**Sbp, Prostatic spermine-binding protein in Mus musculus**

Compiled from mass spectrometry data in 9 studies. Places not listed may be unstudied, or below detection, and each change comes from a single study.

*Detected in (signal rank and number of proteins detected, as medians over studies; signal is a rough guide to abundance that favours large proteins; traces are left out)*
- prostate — rank 14 of 3100 (2 studies, 9 to 19)
- urine — rank 170 of 610 (3 studies, 21 to 400)
- trachea — rank 840 of 1300 (1 study)
- saliva — rank 1400 of 2700 (1 study)

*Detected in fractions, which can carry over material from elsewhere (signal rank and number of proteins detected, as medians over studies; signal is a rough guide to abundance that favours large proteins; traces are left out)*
- urinary bladder, integral membranes — rank 240 of 1800 (1 study)
- prostate dorsolateral lobe, extracellular matrix — rank 240 of 1200 (1 study)

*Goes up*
- hormone pellet (8 weeks) vs untreated [prostate tissue of mice]: 2.3-fold (n=7)